**Trim16, Tripartite motif-containing 16, Rattus norvegicus**

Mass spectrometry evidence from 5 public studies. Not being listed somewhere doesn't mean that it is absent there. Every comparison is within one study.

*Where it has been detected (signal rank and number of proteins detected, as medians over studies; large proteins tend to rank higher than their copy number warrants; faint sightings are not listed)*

spinal cord  no. 2900 of 7100 (1 study)
heart  no. 3100 of 6700 (1 study)
heart left ventricle  no. 2300 of 3400 (1 study)
cardiomyocytes  no. 3500 of 5500 (1 study)
neurointermediate lobe of pituitary  no. 5200 of 7800 (1 study)